# Cers6, Ceramide synthase 6, Rattus norvegicus

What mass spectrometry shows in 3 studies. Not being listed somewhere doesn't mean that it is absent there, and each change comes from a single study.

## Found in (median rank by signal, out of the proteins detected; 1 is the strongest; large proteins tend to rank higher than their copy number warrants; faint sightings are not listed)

bone marrow mesenchymal stromal cells — rank 2600 of 7300 (1 study)
frontal cortex — rank 4200 of 6700 (1 study)

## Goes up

colonic epithelial cells isolated from male Wistar Munich rats | bile acid diet (1% w/w, 10 days) vs control diet | 1.3× (n=5)